Title: Tb927.3.1030 (RNA-binding protein) in Trypanosoma brucei [Tb927.3.1030:mRNA-p1]

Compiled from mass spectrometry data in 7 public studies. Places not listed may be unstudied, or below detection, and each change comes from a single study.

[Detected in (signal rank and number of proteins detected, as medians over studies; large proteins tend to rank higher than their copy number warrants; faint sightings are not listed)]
  cultured cells; no. 740 of 3700 (4 studies, 390 to 1100)
  bloodstream form; no. 760 of 3900 (1 study)

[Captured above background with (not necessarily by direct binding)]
  streptavidin pull-downs of biotinylated proteins from Trypanosoma brucei bloodstream-form cells; PABP1-TurboID pull-down vs untagged wild-type control: quantified only in PABP1 bait (n=3)
  streptavidin pull-downs from procyclic Trypanosoma brucei cells; ALPH1-TurboID (endogenous) vs parental cells without TurboID: quantified only in ALPH1 endogenous (n=2)